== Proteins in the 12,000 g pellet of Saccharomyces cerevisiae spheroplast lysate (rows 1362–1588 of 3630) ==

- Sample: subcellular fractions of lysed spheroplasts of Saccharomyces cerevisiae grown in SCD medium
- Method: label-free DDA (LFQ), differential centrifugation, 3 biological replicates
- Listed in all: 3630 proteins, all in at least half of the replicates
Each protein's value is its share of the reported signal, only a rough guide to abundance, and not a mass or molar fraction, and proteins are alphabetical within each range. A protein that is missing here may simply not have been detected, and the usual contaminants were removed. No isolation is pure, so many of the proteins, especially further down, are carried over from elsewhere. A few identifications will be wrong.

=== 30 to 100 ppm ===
ACF4 (Assembly-complementing factor 4) [P47129]; ADE4 (Amidophosphoribosyltransferase) [P04046]; ALG5 (Dolichyl-phosphate beta-glucosyltransferase) [P40350]: known location: endoplasmic reticulum; APL5 (AP-3 complex subunit delta) [Q08951]: known location: Golgi and cytoplasmic vesicle; ARA1 (D-arabinose dehydrogenase [NAD(P)+] heavy chain) [P38115]: known location: cytoplasm; ARO7 (Chorismate mutase) [P32178]: known location: cytoplasm; ARP4 (Actin-related protein 4) [P80428]: known location: nucleus; ARP8 (Actin-like protein ARP8) [Q12386]: known location: nucleus and cytoplasm; BSD2 (Metal homeostatis protein BSD2) [P38356]: known location: endoplasmic reticulum and vacuole; CBK1 (Serine/threonine-protein kinase CBK1) [P53894]; CCC2 (Copper-transporting ATPase) [P38995]: known location: Golgi; CCH1 (Calcium-channel protein CCH1) [P50077]: known location: cell membrane; CDC53 (Cell division control protein 53) [Q12018]: known location: cytoplasm and nucleus; CFT2 (Cleavage factor two protein 2) [Q12102]: known location: nucleus; CKB1 (Casein kinase II subunit beta) [P43639]; CLA4 (Serine/threonine-protein kinase CLA4) [P48562]; CNB1 (Calcineurin subunit B) [P25296]; COG1 (Conserved oligomeric Golgi complex subunit 1) [P53079]: known location: Golgi.
COG5 (Conserved oligomeric Golgi complex subunit 5) [P53951]: known location: Golgi; COG6 (Conserved oligomeric Golgi complex subunit 6) [P53959]: known location: Golgi; CPR2 (Peptidyl-prolyl cis-trans isomerase B) [P23285]: known location: secreted; CSC1 (Calcium permeable stress-gated cation channel 1) [Q06538]: known location: membrane; CST26 (2-acyl-1-lysophosphatidylinositol acyltransferase) [P38226]: known location: lipid droplet; CTR9 (RNA polymerase-associated protein CTR9) [P89105]: known location: nucleus and nucleoplasm; CUE5 (Ubiquitin-binding protein CUE5) [Q08412]: known location: cytoplasm; CYC1 (Cytochrome c isoform 1) [P00044]: known location: mitochondrion; DCP1 (mRNA-decapping enzyme subunit 1) [Q12517]: known location: cytoplasm and p-body; DIS3 (Exosome complex exonuclease DIS3) [Q08162]: known location: cytoplasm and mitochondrion; DNF3 (Probable phospholipid-transporting ATPase DNF3) [Q12674]: known location: Golgi and endosome membrane; DPB2 (DNA polymerase epsilon subunit B) [P24482]: known location: cytoplasm and nucleus; DPH5 (Diphthine methyl ester synthase) [P32469]: known location: cytoplasm; DRE2 (Fe-S cluster assembly protein DRE2) [P36152]: known location: cytoplasm and mitochondrion; DRS1 (ATP-dependent RNA helicase DRS1) [P32892]: known location: nucleus and nucleolus; DUS3 (tRNA-dihydrouridine(47) synthase [NAD(P)(+)]) [Q06053]: known location: cytoplasm and nucleus; EFM5 (Protein-lysine N-methyltransferase EFM5) [P53200]: known location: cytoplasm; EGO2 (Protein EGO2) [Q3E830].
EMC10 (Endoplasmic reticulum membrane protein complex subunit 10) [Q12025]: known location: endoplasmic reticulum; EMC6 (ER membrane protein complex subunit 6) [Q12431]: known location: endoplasmic reticulum; EMW1 (Essential for maintenance of the cell wall protein 1) [P42842]: known location: cytoplasm and nucleus; ENP1 (Essential nuclear protein 1) [P38333]: known location: cytoplasm and nucleus; ENV9 (Probable oxidoreductase ENV9) [Q08651]: known location: lipid droplet and membrane; ERP3 (Protein ERP3) [Q12403]: known location: endoplasmic reticulum; ERP5 (Protein ERP5) [P38819]: known location: endoplasmic reticulum; FET4 (Low-affinity Fe(2+) transport protein) [P40988]: known location: membrane; FPS1 (Glycerol uptake/efflux facilitator protein) [P23900]: known location: membrane; FTH1 (Iron transporter FTH1) [P38310]: known location: vacuole; GAA1 (GPI transamidase component GAA1) [P39012]: known location: endoplasmic reticulum; GCD2 (Translation initiation factor eIF2B subunit delta) [P12754]: known location: cytoplasm and cytosol; GCD7 (Translation initiation factor eIF2B subunit beta) [P32502]: known location: cytoplasm and cytosol; GEA2 (ARF guanine-nucleotide exchange factor 2) [P39993]: known location: cytoplasm and cytosol; GIP3 (GLC7-interacting protein 3) [Q03016]: known location: cytoplasm and endoplasmic reticulum; GIR2 (Protein GIR2) [Q03768]; GLE2 (mRNA export factor GLE2) [P40066]: known location: nucleus and nuclear pore complex; GPI8 (GPI-anchor transamidase) [P49018]: known location: endoplasmic reticulum.
GPT2 (Glycerol-3-phosphate O-acyltransferase 2) [P36148]: known location: lipid droplet and endoplasmic reticulum; GRH1 (GRASP65 homolog protein 1) [Q04410]: known location: cytoplasm and Golgi; GRX1 (Glutaredoxin-1) [P25373]: known location: cytoplasm and nucleus; GRX3 (Monothiol glutaredoxin-3) [Q03835]; GTT3 (Glutathione transferase 3) [P39996]: known location: nucleus; HEM2 (Delta-aminolevulinic acid dehydratase) [P05373]; HMG2 (3-hydroxy-3-methylglutaryl-coenzyme A reductase 2) [P12684]: known location: endoplasmic reticulum and nucleus; HMT1 (Protein arginine N-methyltransferase 1) [P38074]: known location: nucleus; HOG1 (Mitogen-activated protein kinase HOG1) [P32485]: known location: cytoplasm and nucleus; HOL1 (Protein HOL1) [P53389]: known location: membrane; HOS3 (Histone deacetylase HOS3) [Q02959]: known location: nucleus; HSE1 (Class E vacuolar protein-sorting machinery protein HSE1) [P38753]: known location: endosome membrane; INP54 (Phosphatidylinositol 4,5-bisphosphate 5-phosphatase INP54) [Q08227]: known location: endoplasmic reticulum; IOC2 (ISWI one complex protein 2) [Q12072]: known location: nucleus; IOC4 (ISWI one complex protein 4) [Q04213]: known location: nucleus; IRA1 (Inhibitory regulator protein IRA1) [P18963]: known location: cytoplasm; KIN1 (Serine/threonine protein kinase KIN1) [P13185]: known location: cytoplasm and cell membrane; KTR7 (Probable mannosyltransferase KTR7) [P40504]: known location: membrane.
LDB7 (Chromatin structure-remodeling complex protein RSC14) [P38210]: known location: nucleus; LIP1 (Ceramide synthase subunit LIP1) [Q03579]: known location: endoplasmic reticulum; LNP1 (Endoplasmic reticulum junction formation protein lunapark) [P38878]: known location: endoplasmic reticulum; LOA1 (Lysophosphatidic acid:oleoyl-CoA acyltransferase 1) [Q06508]: known location: lipid droplet and endoplasmic reticulum; LSG1 (Large subunit GTPase 1) [P53145]: known location: cytoplasm; LST8 (Target of rapamycin complex subunit LST8) [P41318]: known location: cell membrane and vacuole; LYS9 (Saccharopine dehydrogenase [NADP(+), L-glutamate-forming]) [P38999]; MDH2 (Malate dehydrogenase, cytoplasmic) [P22133]: known location: cytoplasm; MDN1 (Midasin) [Q12019]: known location: nucleus and nucleolus; MEH1 (Protein MEH1) [Q02205]: known location: vacuole; MEP2 (Ammonium transporter MEP2) [P41948]: known location: cell membrane; MIT1 (Transcriptional regulator MIT1) [P40002]: known location: cytoplasm and nucleus; MMS1 (E3 ubiquitin-protein ligase linker protein MMS1) [Q06211]: known location: nucleus; MNT3 (Alpha-1,3-mannosyltransferase MNT3) [P40549]: known location: Golgi; MSN4 (Zinc finger protein MSN4) [P33749]: known location: cytoplasm and nucleus; MTR2 (mRNA transport regulator MTR2) [P34232]: known location: nucleus; NAT1 (N-terminal acetyltransferase A complex subunit NAT1) [P12945]: known location: cytoplasm; NCB2 (Negative cofactor 2 complex subunit beta) [Q92317]: known location: nucleus.
NMD4 (Nonsense-mediated decay protein 4) [Q12129]: known location: cytoplasm; NMT1 (Glycylpeptide N-tetradecanoyltransferase) [P14743]: known location: cytoplasm; NOC3 (Nucleolar complex-associated protein 3) [Q07896]: known location: nucleus and nucleolus; NOC4 (Nucleolar complex protein 4) [Q06512]: known location: nucleus and nucleolus; NOP8 (60S ribosome subunit biogenesis protein NOP8) [Q08287]: known location: nucleus and nucleolus; NPL6 (Chromatin structure-remodeling complex subunit RSC7) [P32832]: known location: nucleus; NUM1 (Nuclear migration protein NUM1) [Q00402]: known location: bud tip; NUP100 (Nucleoporin NUP100/NSP100) [Q02629]: known location: nucleus and nuclear pore complex; NUP120 (Nucleoporin NUP120) [P35729]: known location: nucleus and nuclear pore complex; NUP192 (Nucleoporin NUP192) [P47054]: known location: nucleus and nuclear pore complex; NUP82 (Nucleoporin NUP82) [P40368]: known location: nucleus and nuclear pore complex; ORC4 (Origin recognition complex subunit 4) [P54791]: known location: nucleus; ORM1 (Protein ORM1) [P53224]: known location: endoplasmic reticulum; OSH3 (Oxysterol-binding protein homolog 3) [P38713]: known location: cytoplasm and endoplasmic reticulum; OSH6 (Oxysterol-binding protein homolog 6) [Q02201]: known location: cytoplasm and cell membrane; OSH7 (Oxysterol-binding protein homolog 7) [P38755]: known location: cytoplasm and cell membrane; OST6 (Dolichyl-diphosphooligosaccharide--protein glycosyltransferase subunit OST6) [Q03723]: known location: endoplasmic reticulum; PAL1 (Protein PAL1) [Q05518]: known location: cell membrane.
PAN1 (Actin cytoskeleton-regulatory complex protein PAN1) [P32521]: known location: cell membrane and endosome membrane; PAR32 (Protein PAR32) [Q12515]: known location: cytoplasm; PBP2 (PAB1-binding protein 2) [P38151]: known location: nucleus; PDP3 (NuA3 HAT complex component PDP3) [Q06188]: known location: nucleus and cytoplasm; PDR17 (Phosphatidylinositol transfer protein PDR17) [P53844]: known location: cytoplasm and microsome; PEP5 (E3 ubiquitin-protein ligase PEP5) [P12868]: known location: vacuole; PEP8 (Carboxypeptidase Y-deficient protein 8) [P40335]; PFD1 (Prefoldin subunit 1) [P46988]: known location: cytoplasm; PFY1 (Profilin) [P07274]: known location: cytoplasm and cytoskeleton; PGM1 (Phosphoglucomutase 1) [P33401]: known location: cytoplasm; PIN2 ([PSI+] induction protein 2) [Q12057]: known location: membrane; PKR1 (V-type ATPase assembly factor PKR1) [Q03880]: known location: endoplasmic reticulum; PMT6 (Dolichyl-phosphate-mannose--protein mannosyltransferase 6) [P42934]: known location: endoplasmic reticulum; PPN1 (Endopolyphosphatase) [Q04119]: known location: vacuole and cytoplasm; PRE1 (Proteasome subunit beta type-4) [P22141]: known location: cytoplasm and nucleus; PRE7 (Proteasome subunit beta type-6) [P23724]: known location: cytoplasm and nucleus; PRE9 (Proteasome subunit alpha type-3) [P23638]: known location: cytoplasm and nucleus; PRP19 (Pre-mRNA-processing factor 19) [P32523]: known location: nucleus.
PTR2 (Peptide transporter PTR2) [P32901]: known location: membrane; PUP2 (Proteasome subunit alpha type-5) [P32379]: known location: cytoplasm and nucleus; QRI1 (UDP-N-acetylglucosamine pyrophosphorylase) [P43123]: known location: cytoplasm; RBL2 (Tubulin-specific chaperone A) [P48606]: known location: cytoplasm and cytoskeleton; RCM1 (25S rRNA (cytosine(2278)-C(5))-methyltransferase) [P53972]: known location: nucleus and nucleolus; REP2 (Partitioning protein REP2) [P03872]: known location: nucleus; RFC1 (Replication factor C subunit 1) [P38630]: known location: nucleus; RFC3 (Replication factor C subunit 3) [P38629]: known location: nucleus; RFU1 (Regulator of free ubiquitin chains 1) [Q08003]: known location: endosome; RGP1 (Guanine nucleotide exchange factor subunit RGP1) [P16664]: known location: Golgi; RIM11 (Serine/threonine-protein kinase RIM11/MSD1) [P38615]; RMD8 (Sporulation protein RMD8) [P43620]: known location: membrane; ROK1 (ATP-dependent RNA helicase ROK1) [P45818]: known location: nucleus and nucleolus; RPA14 (DNA-directed RNA polymerase I subunit RPA14) [P50106]: known location: nucleus and nucleolus; RPB4 (DNA-directed RNA polymerase II subunit RPB4) [P20433]: known location: nucleus and cytoplasm; RPC17 (DNA-directed RNA polymerase III subunit RPC9) [P47076]: known location: nucleus; RPC34 (DNA-directed RNA polymerase III subunit RPC6) [P32910]: known location: nucleus; RPC37 (DNA-directed RNA polymerase III subunit RPC5) [P36121]: known location: nucleus.
RPF1 (Ribosome production factor 1) [P38805]: known location: nucleus and nucleolus; RPN1 (26S proteasome regulatory subunit RPN1) [P38764]; RPN12 (26S proteasome regulatory subunit RPN12) [P32496]; RPN9 (26S proteasome regulatory subunit RPN9) [Q04062]; RPO21 (DNA-directed RNA polymerase II subunit RPB1) [P04050]: known location: nucleus; RPT1 (26S proteasome regulatory subunit 7 homolog) [P33299]: known location: cytoplasm and nucleus; RPT6 (26S proteasome regulatory subunit 8 homolog) [Q01939]: known location: cytoplasm and nucleus; RSA4 (Ribosome assembly protein 4) [P25382]: known location: nucleus and nucleolus; RSC4 (Chromatin structure-remodeling complex subunit RSC4) [Q02206]: known location: nucleus; SAM4 (Homocysteine S-methyltransferase 2) [Q08985]: known location: cytoplasm and nucleus; SCT1 (Glycerol-3-phosphate O-acyltransferase 1) [P32784]: known location: endoplasmic reticulum; SCW10 (Probable family 17 glucosidase SCW10) [Q04951]: known location: secreted and cell wall; SDO1 (Ribosome maturation protein SDO1) [Q07953]: known location: cytoplasm and nucleus; SDS3 (Transcriptional regulatory protein SDS3) [P40505]: known location: nucleus; SEC1 (Protein transport protein SEC1) [P30619]; SEC10 (Exocyst complex component SEC10) [Q06245]; SEC11 (Signal peptidase complex catalytic subunit SEC11) [P15367]: known location: endoplasmic reticulum; SER3 (D-3-phosphoglycerate dehydrogenase 1) [P40054].
SFT1 (Protein transport protein SFT1) [P43682]: known location: Golgi; SGF73 (SAGA complex subunit SGF73) [P53165]: known location: nucleus and cytoplasm; SIM1 (Probable secreted beta-glucosidase SIM1) [P40472]: known location: secreted and cell wall; SKT5 (Chitin synthase regulator SKT5) [P34226]: known location: cell membrane; SLA2 (Protein SLA2) [P33338]: known location: cell membrane and cytoplasm; SLF1 (Protein SLF1) [Q12034]; SLH1 (RQC trigger complex helicase SLH1) [P53327]: known location: cytoplasm and cytosol; SLM4 (Protein SLM4) [P38247]: known location: vacuole; SMC1 (Structural maintenance of chromosomes protein 1) [P32908]: known location: nucleus and chromosome; SMC5 (Structural maintenance of chromosomes protein 5) [Q08204]: known location: nucleus and chromosome; SMY2 (Protein SMY2) [P32909]: known location: cytoplasm; SNF2 (Transcription regulatory protein SNF2) [P22082]: known location: nucleus; SOP4 (Protein SOP4) [P39543]: known location: endoplasmic reticulum; SPB1 (27S pre-rRNA (guanosine(2922)-2'-O)-methyltransferase) [P25582]: known location: nucleus and nucleolus; SRC1 (Inner nuclear membrane protein SRC1) [Q03707]: known location: nucleus; SRP54 (Signal recognition particle subunit SRP54) [P20424]: known location: cytoplasm and endoplasmic reticulum; SSE2 (Heat shock protein homolog SSE2) [P32590]; SST2 (Protein SST2) [P11972].
SUA5 (Threonylcarbamoyl-AMP synthase) [P32579]: known location: cytoplasm and nucleus; SVL3 (Styryl dye vacuolar localization protein 3) [Q03088]: known location: cytoplasm and bud; SYG1 (Protein SYG1) [P40528]: known location: cell membrane; SYH1 (SMY2 homolog 2) [Q02875]: known location: cytoplasm; TAF12 (SAGA complex/transcription factor TFIID complex subunit TAF12) [Q03761]: known location: nucleus; TIM9 (Mitochondrial import inner membrane translocase subunit TIM9) [O74700]: known location: mitochondrion; TMA20 (Translation machinery-associated protein 20) [P89886]: known location: cytoplasm; TMA23 (Protein TMA23) [Q03525]: known location: nucleus and nucleolus; TMN2 (Transmembrane 9 superfamily member 2) [Q04562]: known location: vacuole; TMN3 (Transmembrane 9 superfamily member 3) [P40071]: known location: Golgi; TPD3 (Protein phosphatase PP2A regulatory subunit A) [P31383]; TPO5 (Polyamine transporter TPO5) [P36029]: known location: Golgi; TRE1 (Uncharacterized protein TRE1) [Q08919]: known location: cell membrane; TRM112 (Multifunctional methyltransferase subunit TRM112) [P53738]: known location: cytoplasm and nucleus; TRS120 (Trafficking protein particle complex II-specific subunit 120) [Q04183]: known location: Golgi; TRS85 (Trafficking protein particle complex III-specific subunit 85) [P46944]: known location: preautophagosomal structure; TSC3 (Serine palmitoyltransferase-regulating protein TSC3) [Q3E790]: known location: endoplasmic reticulum; TUF1 (Elongation factor Tu, mitochondrial) [P02992]: known location: mitochondrion.
UBC13 (Ubiquitin-conjugating enzyme E2 13) [P52490]; UBP1 (Ubiquitin carboxyl-terminal hydrolase 1) [P25037]; UME1 (Transcriptional regulatory protein UME1) [Q03010]: known location: cytoplasm and nucleus; UTP14 (U3 small nucleolar RNA-associated protein 14) [Q04500]: known location: nucleus and nucleolus; UTP23 (rRNA-processing protein UTP23) [Q12339]: known location: mitochondrion and nucleus; VAM7 (Vacuolar morphogenesis protein 7) [P32912]: known location: vacuole; VMA22 (Vacuolar ATPase assembly protein VMA22) [P38784]; VNX1 (Low affinity vacuolar monovalent cation/H(+) antiporter) [P42839]: known location: vacuole; VPS33 (Vacuolar protein sorting-associated protein 33) [P20795]: known location: vacuole; VPS5 (Vacuolar protein sorting-associated protein 5) [Q92331]: known location: cytoplasm and Golgi; VPS52 (Vacuolar protein sorting-associated protein 52) [P39904]: known location: Golgi and endosome membrane; VPS53 (Vacuolar protein sorting-associated protein 53) [P47061]: known location: Golgi and endosome membrane; VTC5 (Vacuole transporter chaperone complex subunit 5) [P38966]: known location: vacuole; WHI2 (Growth regulation protein) [P12611]; YBL029C-A (UPF0768 protein YBL029C-A) [Q3E756]: known location: cell membrane; YBR220C (Uncharacterized membrane protein YBR220C) [P38318]: known location: membrane; YGL082W (Uncharacterized protein YGL082W) [P53155]: known location: cytoplasm and nucleus; YGR210C (Uncharacterized GTP-binding protein YGR210C) [P42942].
YLR407W (Uncharacterized protein YLR407W) [Q06070]: known location: cytoplasm and cell cortex; YMR310C (Putative methyltransferase YMR310C) [Q04867]: known location: nucleus; YNL050C (Uncharacterized protein YNL050C) [P53952]; YNL134C (Uncharacterized protein YNL134C) [P53912]; YNL247W (Cysteine--tRNA ligase) [P53852]; YOL107W (Transmembrane protein 115 homolog) [Q12239]: known location: Golgi; YPK9 (Vacuolar cation-transporting ATPase YPK9) [Q12697]: known location: vacuole; YPP1 (Cargo-transport protein YPP1) [P46951]: known location: cytoplasmic granule and cell membrane; YPR147C (Lipid droplet-associated triacylglycerol lipase) [Q06522]: known location: lipid droplet and membrane; YPR148C (Uncharacterized protein YPR148C) [Q06523]: known location: cytoplasm; YPT10 (GTP-binding protein YPT10) [P38146]: known location: cell membrane and vesicle.